Canis lupus TTLL12 Tubulin tyrosine ligase like 12

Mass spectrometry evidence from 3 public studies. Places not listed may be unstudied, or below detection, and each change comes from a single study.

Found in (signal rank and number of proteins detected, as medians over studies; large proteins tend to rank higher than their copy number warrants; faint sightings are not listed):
• mammary tumor: #220 of 2000 (1 study)
• SI-6 cells (Canis lupus familiaris with Influenza A virus): #330 of 1300 (1 study)
• MDCK cells (Canis lupus familiaris with Influenza A virus): #370 of 1300 (1 study)
• endothelial colony-forming cells: #1800 of 7200 (1 study)